**BT_4091, Sialic acid-specific 9-O-acetylesterase, Bacteroides thetaiotaomicron**

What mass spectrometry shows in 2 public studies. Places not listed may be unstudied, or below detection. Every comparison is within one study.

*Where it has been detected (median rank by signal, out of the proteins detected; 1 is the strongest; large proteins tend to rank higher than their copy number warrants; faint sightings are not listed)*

- cultured cells  rank 640 of 2100 (2 studies, 230 to 1000)
- cultured cells (Bacteroides thetaiotaomicron with Agathobacter rectalis)  rank 1000 of 2000 (1 study)

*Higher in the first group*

- rokA deletion in ppGpp0 background vs ppGpp0 alone [whole cells of Bacteroides thetaiotaomicron VPI-5482]: 1.6-fold (n=6)